**Mus musculus Slc22a19 (Solute carrier family 22 member 19)**

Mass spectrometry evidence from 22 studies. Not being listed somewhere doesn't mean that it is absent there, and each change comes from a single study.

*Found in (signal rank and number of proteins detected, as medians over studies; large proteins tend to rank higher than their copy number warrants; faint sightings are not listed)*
• kidney	no. 910 of 5500 (18 studies, middle half 650 to 2300)
• kidney tubules	no. 2600 of 6600 (1 study)

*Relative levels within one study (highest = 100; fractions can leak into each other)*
• kidney 100

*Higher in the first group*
• kidney of C57BL/6J mice; 4 weeks vs 1 week of age: 2× (n=10)
• liver of C57BL/6J mice; 4 weeks vs 1 week of age: 4.1× (n=10)

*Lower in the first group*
• kidney of male mice; ischemia-reperfusion injury vs sham, both on methionine-deprived diet: 1.6× (n=3)
• extracted fraction of kidneys from mice; Pkd1nl/nl vs wild type: 7.9× (n=4)
• kidney of mice with hepatocyte-specific Uox deletion and control mice; liver-specific Uox knockout vs control: 4.4× (n=6)
• mitochondria isolated from liver of adult C3H/HeJ mice; DEN-induced tumor vs saline-treated liver: 4.3× (n=8)
• mitochondria isolated from liver of adult C3H/HeJ mice; DEN-induced tumor vs nontumor tissue of DEN-treated mice: 3.4× (n=9)

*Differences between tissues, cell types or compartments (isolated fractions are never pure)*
• Mus musculus nuclear extract; kidney vs liver, ZT4: quantified only in Liver ZT4 (n=3)
• Mus musculus nuclear extract; kidney vs liver, ZT7: 8× lower (n=3)
• Mus musculus; lung vs kidney: quantified only in kidney (n=3)
• Mus musculus nuclear extract; lung vs liver, ZT7: quantified only in Liver ZT7 (n=3)